# Sergef (Secretion regulating guanine nucleotide exchange factor), Rattus norvegicus

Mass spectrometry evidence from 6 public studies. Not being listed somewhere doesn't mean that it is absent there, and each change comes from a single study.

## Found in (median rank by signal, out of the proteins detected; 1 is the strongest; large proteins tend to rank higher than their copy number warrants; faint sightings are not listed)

cultured neuronal cells  rank 3400 of 6300 (1 study)
neurointermediate lobe of pituitary  rank 3900 of 7400 (2 studies, 3400 to 4400)
NR8383 cells  rank 4100 of 6000 (1 study)
INS-1E cells  rank 5500 of 10000 (1 study)

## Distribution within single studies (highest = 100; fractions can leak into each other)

fractions of INS-1E cells: cytoplasm 100, whole 26, membranes 3

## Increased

7-day myotubes vs undifferentiated myoblasts [membrane-enriched fraction of rat L6 myoblast cell line differentiated into myotubes]: 1.5x (n=3)

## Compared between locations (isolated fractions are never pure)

cytoplasm vs total lysate [Rattus norvegicus INS-1E cells]: 2.8x higher (n=3)
membrane fraction vs total lysate [Rattus norvegicus INS-1E cells]: 10x lower (n=3)